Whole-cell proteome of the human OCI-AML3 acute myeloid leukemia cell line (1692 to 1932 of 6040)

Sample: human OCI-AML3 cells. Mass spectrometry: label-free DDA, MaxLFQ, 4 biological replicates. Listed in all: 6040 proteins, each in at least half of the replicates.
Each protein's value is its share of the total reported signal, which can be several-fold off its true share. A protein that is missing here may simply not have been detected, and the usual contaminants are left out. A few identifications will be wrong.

Rank,Symbol,Accession,Protein,Share (ppm),Found in
1692,PPT1,P50897,Palmitoyl-protein thioesterase 1,94,4/4
1693,UBQLN4,Q9NRR5,Ubiquilin-4,93,4/4
1694,HSDL2,Q6YN16,Hydroxysteroid dehydrogenase-like protein 2,93,4/4
1695,VAPB,O95292,Vesicle-associated membrane protein-associated protein B/C,93,4/4
1696,NTPCR,Q9BSD7,Cancer-related nucleoside-triphosphatase,93,4/4
1697,RBM17,Q96I25,Splicing factor 45,93,4/4
1698,RBM15,Q96T37,RNA-binding protein 15,93,4/4
1699,STUB1,Q9UNE7,E3 ubiquitin-protein ligase CHIP,93,4/4
1700,P4HA1,P13674,Prolyl 4-hydroxylase subunit alpha-1,93,4/4
1701,QKI,Q96PU8,KH domain-containing RNA-binding protein QKI,93,4/4
1702,SRPK1,Q96SB4,SRSF protein kinase 1,93,4/4
1703,SERPINB9,P50453,Serpin B9,92,4/4
1704,DIAPH2,O60879,Protein diaphanous homolog 2,92,4/4
1705,RFC3,P40938,Replication factor C subunit 3,92,4/4
1706,SPAG9,O60271,C-Jun-amino-terminal kinase-interacting protein 4,92,4/4
1707,HBS1L,Q9Y450,HBS1-like protein,92,4/4
1708,RAE1,P78406,mRNA export factor RAE1,92,4/4
1709,ATP6V1E1,P36543,V-type proton ATPase subunit E 1,92,4/4
1710,CAST,P20810,Calpastatin,92,4/4
1711,RFC1,P35251,Replication factor C subunit 1,92,4/4
1712,DNTTIP2,Q5QJE6,Deoxynucleotidyltransferase terminal-interacting protein 2,92,4/4
1713,PC,P11498,"Pyruvate carboxylase, mitochondrial",92,4/4
1714,CTR9,Q6PD62,RNA polymerase-associated protein CTR9 homolog,92,4/4
1715,RRP1,P56182,Ribosomal RNA processing protein 1 homolog A,92,4/4
1716,PPP1R9B,Q96SB3,Neurabin-2,92,4/4
1717,LNPEP,Q9UIQ6,Leucyl-cystinyl aminopeptidase,92,4/4
1718,SPEN,Q96T58,Msx2-interacting protein,91,4/4
1719,CTSS,P25774,Cathepsin S,91,4/4
1720,TMX3,Q96JJ7,Protein disulfide-isomerase TMX3,91,4/4
1721,ERLIN1,O75477,Erlin-1,91,4/4
1722,NAE1,Q13564,NEDD8-activating enzyme E1 regulatory subunit,91,4/4
1723,NAGA,P17050,Alpha-N-acetylgalactosaminidase,91,4/4
1724,RAB35,Q15286,Ras-related protein Rab-35,91,4/4
1725,MPST,P25325,3-mercaptopyruvate sulfurtransferase,91,4/4
1726,WASHC5,Q12768,WASH complex subunit 5,91,4/4
1727,TST,Q16762,Thiosulfate sulfurtransferase,91,4/4
1728,ALDH1B1,P30837,"Aldehyde dehydrogenase X, mitochondrial",91,4/4
1729,ANKFY1,Q9P2R3,Rabankyrin-5,91,4/4
1730,TUBGCP2,Q9BSJ2,Gamma-tubulin complex component 2,91,4/4
1731,NT5C2,P49902,Cytosolic purine 5'-nucleotidase,91,4/4
1732,LSM8,O95777,U6 snRNA-associated Sm-like protein LSm8,91,4/4
1733,STK4,Q13043,Serine/threonine-protein kinase 4,91,4/4
1734,SF3B6,Q9Y3B4,Splicing factor 3B subunit 6,91,4/4
1735,NDUFS7,O75251,"NADH dehydrogenase [ubiquinone] iron-sulfur protein 7, mitochondrial",91,4/4
1736,WDR91,A4D1P6,WD repeat-containing protein 91,91,4/4
1737,HSPA4L,O95757,Heat shock 70 kDa protein 4L,91,4/4
1738,TMEM33,P57088,Transmembrane protein 33,91,4/4
1739,PRCP,P42785,Lysosomal Pro-X carboxypeptidase,91,4/4
1740,UCK2,Q9BZX2,Uridine-cytidine kinase 2,91,4/4
1741,TOMM34,Q15785,Mitochondrial import receptor subunit TOM34,91,4/4
1742,XAB2,Q9HCS7,Pre-mRNA-splicing factor SYF1,91,4/4
1743,PMVK,Q15126,Phosphomevalonate kinase,90,4/4
1744,GLB1,P16278,Beta-galactosidase,90,4/4
1745,MYO1C,O00159,Unconventional myosin-Ic,90,4/4
1746,PRAM1,Q96QH2,PML-RARA-regulated adapter molecule 1,90,4/4
1747,RPL7L1,Q6DKI1,Ribosomal protein uL30-like,90,4/4
1748,ELANE,P08246,Neutrophil elastase,90,4/4
1749,RFC2,P35250,Replication factor C subunit 2,90,4/4
1750,CLEC11A,Q9Y240,C-type lectin domain family 11 member A,90,4/4
1751,TM9SF2,Q99805,Transmembrane 9 superfamily member 2,90,4/4
1752,RNASE2,P10153,Non-secretory ribonuclease,90,4/4
1753,CCDC22,O60826,Coiled-coil domain-containing protein 22,90,4/4
1754,ADRM1,Q16186,Proteasomal ubiquitin receptor ADRM1,90,4/4
1755,PDXK,O00764,Pyridoxal kinase,89,4/4
1756,PIN1,Q13526,Peptidyl-prolyl cis-trans isomerase NIMA-interacting 1,89,4/4
1757,FTL,P02792,Ferritin light chain,89,4/4
1758,GPS1,Q13098,COP9 signalosome complex subunit 1,89,4/4
1759,ZRANB2,O95218,Zinc finger Ran-binding domain-containing protein 2,89,4/4
1760,FANCI,Q9NVI1,Fanconi anemia group I protein,89,4/4
1761,REEP5,Q00765,Receptor expression-enhancing protein 5,89,4/4
1762,CIT,O14578,Citron Rho-interacting kinase,89,4/4
1763,MTOR,P42345,Serine/threonine-protein kinase mTOR,89,4/4
1764,FKBP8,Q14318,Peptidyl-prolyl cis-trans isomerase FKBP8,88,4/4
1765,TSR1,Q2NL82,Pre-rRNA-processing protein TSR1 homolog,88,4/4
1766,DCK,P27707,Deoxycytidine kinase,88,4/4
1767,LSM4,Q9Y4Z0,U6 snRNA-associated Sm-like protein LSm4,88,4/4
1768,PSMB5,P28074,Proteasome subunit beta type-5,88,4/4
1769,CUL2,Q13617,Cullin-2,88,4/4
1770,SNRPC,P09234,U1 small nuclear ribonucleoprotein C,88,4/4
1771,CSNK2A2,P19784,Casein kinase II subunit alpha',88,4/4
1772,NCF4,Q15080,Neutrophil cytosol factor 4,88,4/4
1773,SH3GLB1,Q9Y371,Endophilin-B1,88,4/4
1774,ACTR1B,P42025,Beta-centractin,88,4/4
1775,PWP2,Q15269,Periodic tryptophan protein 2 homolog,88,4/4
1776,LAMTOR5,O43504,Ragulator complex protein LAMTOR5,87,4/4
1777,PRKAR2A,P13861,cAMP-dependent protein kinase type II-alpha regulatory subunit,87,4/4
1778,DDX20,Q9UHI6,Probable ATP-dependent RNA helicase DDX20,87,4/4
1779,NDUFB7,P17568,NADH dehydrogenase [ubiquinone] 1 beta subcomplex subunit 7,87,4/4
1780,NCLN,Q969V3,BOS complex subunit NCLN,87,4/4
1781,SNX27,Q96L92,Sorting nexin-27,87,4/4
1782,NEMF,O60524,Ribosome quality control complex subunit NEMF,87,4/4
1783,MARCKSL1,P49006,MARCKS-related protein,87,4/4
1784,SNX6,Q9UNH7,Sorting nexin-6,87,4/4
1785,DGKZ,Q13574,Diacylglycerol kinase zeta,87,4/4
1786,PEPD,P12955,Xaa-Pro dipeptidase,87,4/4
1787,BLMH,Q13867,Bleomycin hydrolase,86,4/4
1788,UBA3,Q8TBC4,NEDD8-activating enzyme E1 catalytic subunit,86,4/4
1789,RBM26,Q5T8P6,RNA-binding protein 26,86,4/4
1790,GRIPAP1,Q4V328,GRIP1-associated protein 1,86,4/4
1791,NDE1,Q9NXR1,Nuclear distribution protein nudE homolog 1,86,4/4
1792,MGST3,O14880,"Glutathione S-transferase 3, mitochondrial",86,4/4
1793,PSMD14,O00487,26S proteasome non-ATPase regulatory subunit 14,86,4/4
1794,WNK1,Q9H4A3,Serine/threonine-protein kinase WNK1,86,4/4
1795,CYCS,P99999,Cytochrome c,86,4/4
1796,RRP1B,Q14684,Ribosomal RNA processing protein 1 homolog B,86,4/4
1797,RTF1,Q92541,RNA polymerase-associated protein RTF1 homolog,86,4/4
1798,NUP88,Q99567,Nuclear pore complex protein Nup88,86,4/4
1799,EPS15L1,Q9UBC2,Epidermal growth factor receptor substrate 15-like 1,86,4/4
1800,GINS3,Q9BRX5,DNA replication complex GINS protein PSF3,86,4/4
1801,PAPOLA,P51003,Poly(A) polymerase alpha,86,4/4
1802,CPSF3,Q9UKF6,Cleavage and polyadenylation specificity factor subunit 3,86,4/4
1803,IK,Q13123,Protein Red,86,4/4
1804,RFC5,P40937,Replication factor C subunit 5,86,4/4
1805,TBL2,Q9Y4P3,Transducin beta-like protein 2,86,4/4
1806,ATP5MK,Q96IX5,"ATP synthase F(0) complex subunit k, mitochondrial",85,4/4
1807,ATP5ME,P56385,"ATP synthase F(0) complex subunit e, mitochondrial",85,4/4
1808,COASY,Q13057,Bifunctional coenzyme A synthase,85,4/4
1809,LTN1,O94822,E3 ubiquitin-protein ligase listerin,85,4/4
1810,NIFK,Q9BYG3,MKI67 FHA domain-interacting nucleolar phosphoprotein,85,4/4
1811,DHX38,Q92620,Pre-mRNA-splicing factor ATP-dependent RNA helicase PRP16,85,4/4
1812,PEX19/DCAF8,P40855,Peroxisomal biogenesis factor 19,85,4/4
1813,NUFIP2,Q7Z417,FMR1-interacting protein NUFIP2,85,4/4
1814,SCAF8,Q9UPN6,SR-related and CTD-associated factor 8,85,4/4
1815,ALDH16A1,Q8IZ83,Aldehyde dehydrogenase family 16 member A1,85,4/4
1816,SCAF11,Q99590,Protein SCAF11,85,4/4
1817,ZMYM3,Q14202,Zinc finger MYM-type protein 3,85,4/4
1818,PPAT,Q06203,Amidophosphoribosyltransferase,85,4/4
1819,COQ8A,Q8NI60,"Atypical kinase COQ8A, mitochondrial",85,4/4
1820,FKBP15,Q5T1M5,FK506-binding protein 15,85,4/4
1821,DAP3,P51398,Small ribosomal subunit protein mS29,85,4/4
1822,CARHSP1,Q9Y2V2,Calcium-regulated heat-stable protein 1,84,4/4
1823,NHP2,Q9NX24,H/ACA ribonucleoprotein complex subunit 2,84,4/4
1824,PTCD3,Q96EY7,Small ribosomal subunit protein mS39,84,4/4
1825,FLOT1,O75955,Flotillin-1,84,4/4
1826,ZC3H11A,O75152,Zinc finger CCCH domain-containing protein 11A,84,4/4
1827,GAR1,Q9NY12,H/ACA ribonucleoprotein complex subunit 1,84,4/4
1828,H0YIV9,H0YIV9,"Glutamyl-tRNA(Gln) amidotransferase subunit C, mitochondrial",84,4/4
1829,WDR77,Q9BQA1,Methylosome protein WDR77,84,4/4
1830,TXN2,Q99757,"Thioredoxin, mitochondrial",84,4/4
1831,LYST,Q99698,Lysosomal-trafficking regulator,84,4/4
1832,TUBGCP3,Q96CW5,Gamma-tubulin complex component 3,84,4/4
1833,ETHE1,O95571,"Persulfide dioxygenase ETHE1, mitochondrial",84,4/4
1834,TDRD7,Q8NHU6,Tudor domain-containing protein 7,83,4/4
1835,FECH,P22830,"Ferrochelatase, mitochondrial",83,4/4
1836,CIAO1,O76071,Probable cytosolic iron-sulfur protein assembly protein CIAO1,83,4/4
1837,TASOR,Q9UK61,Protein TASOR,83,4/4
1838,MRPL38,Q96DV4,Large ribosomal subunit protein mL38,83,4/4
1839,GATAD2B,Q8WXI9,Transcriptional repressor p66-beta,83,4/4
1840,DNAJA3,Q96EY1,"DnaJ homolog subfamily A member 3, mitochondrial",83,4/4
1841,ATAD1,Q8NBU5,Outer mitochondrial transmembrane helix translocase,83,4/4
1842,NDUFA13,Q9P0J0,NADH dehydrogenase [ubiquinone] 1 alpha subcomplex subunit 13,83,4/4
1843,ZC3H4,Q9UPT8,Zinc finger CCCH domain-containing protein 4,83,4/4
1844,MYDGF,Q969H8,Myeloid-derived growth factor,83,4/4
1845,PYCR3,Q53H96,Pyrroline-5-carboxylate reductase 3,83,4/4
1846,TARS2,Q9BW92,"Threonine--tRNA ligase, mitochondrial",83,4/4
1847,ADISSP,Q9GZN8,Adipose-secreted signaling protein,83,4/4
1848,ACSL4,O60488,Long-chain-fatty-acid--CoA ligase 4,83,4/4
1849,NCOR1,O75376,Nuclear receptor corepressor 1,83,4/4
1850,KIF15,Q9NS87,Kinesin-like protein KIF15,83,4/4
1851,LARP4B,Q92615,La-related protein 4B,83,4/4
1852,RNPS1,Q15287,RNA-binding protein with serine-rich domain 1,83,4/4
1853,CD36,P16671,Platelet glycoprotein 4,83,4/4
1854,MRPS5,P82675,Small ribosomal subunit protein uS5m,82,4/4
1855,KCTD12,Q96CX2,BTB/POZ domain-containing protein KCTD12,82,4/4
1856,NUP43,Q8NFH3,Nucleoporin Nup43,82,4/4
1857,UBE3C,Q15386,Ubiquitin-protein ligase E3C,82,4/4
1858,NUP188,Q5SRE5,Nucleoporin NUP188,82,4/4
1859,PPP1R7,Q15435,Protein phosphatase 1 regulatory subunit 7,82,4/4
1860,EMG1,Q92979,Ribosomal RNA small subunit methyltransferase NEP1,82,4/4
1861,HGS,O14964,Hepatocyte growth factor-regulated tyrosine kinase substrate,82,4/4
1862,NUCB1,Q02818,Nucleobindin-1,82,4/4
1863,RPAP3,Q9H6T3,RNA polymerase II-associated protein 3,82,4/4
1864,HSPA14,Q0VDF9,Heat shock 70 kDa protein 14,82,4/4
1865,TLN2,Q9Y4G6,Talin-2,82,3/4
1866,IDH3B,O43837,"Isocitrate dehydrogenase [NAD] subunit beta, mitochondrial",82,4/4
1867,BCAP29,Q9UHQ4,B-cell receptor-associated protein 29,82,4/4
1868,BMS1,Q14692,Ribosome biogenesis protein BMS1 homolog,82,4/4
1869,P3H1,Q32P28,Prolyl 3-hydroxylase 1,82,4/4
1870,SLAIN1,Q8ND83,SLAIN motif-containing protein 1,82,4/4
1871,OSBPL8,Q9BZF1,Oxysterol-binding protein-related protein 8,82,4/4
1872,NOC4L,Q9BVI4,Nucleolar complex protein 4 homolog,82,4/4
1873,COPS5,Q92905,COP9 signalosome complex subunit 5,82,4/4
1874,TESC,Q96BS2,Calcineurin B homologous protein 3,81,4/4
1875,RTN3,O95197,Reticulon-3,81,4/4
1876,ARMC6,Q6NXE6,Armadillo repeat-containing protein 6,81,4/4
1877,ACOX1,Q15067,Peroxisomal acyl-coenzyme A oxidase 1,81,4/4
1878,CHD2,O14647,Chromodomain-helicase-DNA-binding protein 2,81,4/4
1879,PIK3R1,P27986,Phosphatidylinositol 3-kinase regulatory subunit alpha,81,4/4
1880,SCAF4,O95104,SR-related and CTD-associated factor 4,81,4/4
1881,POLR1C,O15160,DNA-directed RNA polymerases I and III subunit RPAC1,81,4/4
1882,MAP7D1,Q3KQU3,MAP7 domain-containing protein 1,81,4/4
1883,FAH,P16930,Fumarylacetoacetase,81,4/4
1884,STAU1,O95793,Double-stranded RNA-binding protein Staufen homolog 1,81,4/4
1885,NADK2,Q4G0N4,"NAD kinase 2, mitochondrial",81,4/4
1886,GMIP,Q9P107,GEM-interacting protein,80,4/4
1887,RNF114,Q9Y508,E3 ubiquitin-protein ligase RNF114,80,4/4
1888,NPC2,P61916,NPC intracellular cholesterol transporter 2,80,4/4
1889,BTAF1,O14981,TATA-binding protein-associated factor 172,80,4/4
1890,EIF2B1,Q14232,Translation initiation factor eIF2B subunit alpha,80,4/4
1891,SCYL1,Q96KG9,N-terminal kinase-like protein,80,4/4
1892,FAM50A,Q14320,Protein FAM50A,80,4/4
1893,PPP1R10,Q96QC0,Serine/threonine-protein phosphatase 1 regulatory subunit 10,80,4/4
1894,EPS15,P42566,Epidermal growth factor receptor substrate 15,80,4/4
1895,TBCD,Q9BTW9,Tubulin-specific chaperone D,80,4/4
1896,STRN,O43815,Striatin,80,4/4
1897,BCAS2,O75934,Pre-mRNA-splicing factor SPF27,80,4/4
1898,RBBP6,Q7Z6E9,E3 ubiquitin-protein ligase RBBP6,79,4/4
1899,SEC61B,P60468,Protein transport protein Sec61 subunit beta,79,4/4
1900,ZW10,O43264,Centromere/kinetochore protein zw10 homolog,79,4/4
1901,NDUFA7,O95182,NADH dehydrogenase [ubiquinone] 1 alpha subcomplex subunit 7,79,4/4
1902,ATP5IF1,Q9UII2,"ATPase inhibitor, mitochondrial",79,4/4
1903,ARHGAP30,Q7Z6I6,Rho GTPase-activating protein 30,79,4/4
1904,DCTPP1,Q9H773,dCTP pyrophosphatase 1,79,4/4
1905,SUMF2,Q8NBJ7,Inactive C-alpha-formylglycine-generating enzyme 2,79,4/4
1906,UROD,P06132,Uroporphyrinogen decarboxylase,79,4/4
1907,MCCC2,Q9HCC0,"Methylcrotonoyl-CoA carboxylase beta chain, mitochondrial",79,4/4
1908,LAS1L,Q9Y4W2,Ribosomal biogenesis protein LAS1L,79,4/4
1909,PUM1,Q14671,Pumilio homolog 1,79,4/4
1910,THOC1,Q96FV9,THO complex subunit 1,79,4/4
1911,ARMT1,Q9H993,Damage-control phosphatase ARMT1,79,4/4
1912,CYP51A1,Q16850,Lanosterol 14-alpha demethylase,79,4/4
1913,PPIL1,Q9Y3C6,Peptidyl-prolyl cis-trans isomerase-like 1,79,4/4
1914,NAPG,Q99747,Gamma-soluble NSF attachment protein,79,4/4
1915,RDX,P35241,Radixin,79,4/4
1916,GNS,P15586,N-acetylglucosamine-6-sulfatase,78,4/4
1917,PDE12,Q6L8Q7,"2',5'-phosphodiesterase 12",78,4/4
1918,TRAF3IP3,Q9Y228,TRAF3-interacting JNK-activating modulator,78,4/4
1919,ARAP1,Q96P48,"Arf-GAP with Rho-GAP domain, ANK repeat and PH domain-containing protein 1",78,4/4
1920,DDB2,Q92466,DNA damage-binding protein 2,78,4/4
1921,ABHD10,Q9NUJ1,"Palmitoyl-protein thioesterase ABHD10, mitochondrial",78,4/4
1922,ATP2A3,Q93084,Sarcoplasmic/endoplasmic reticulum calcium ATPase 3,78,4/4
1923,FADS2,O95864,Acyl-CoA 6-desaturase,78,4/4
1924,PTPA,Q15257,Serine/threonine-protein phosphatase 2A activator,78,4/4
1925,IRF2BP1,Q8IU81,Interferon regulatory factor 2-binding protein 1,78,4/4
1926,ALDH4A1,P30038,"Delta-1-pyrroline-5-carboxylate dehydrogenase, mitochondrial",78,4/4
1927,PLXNA1,Q9UIW2,Plexin-A1,78,3/4
1928,GBA1,P04062,Lysosomal acid glucosylceramidase,78,4/4
1929,WDFY4,Q6ZS81,WD repeat- and FYVE domain-containing protein 4,78,4/4
1930,DPP9,Q86TI2,Dipeptidyl peptidase 9,78,4/4
1931,MRPS22,P82650,Small ribosomal subunit protein mS22,78,4/4
1932,GOLPH3,Q9H4A6,Golgi phosphoprotein 3,78,4/4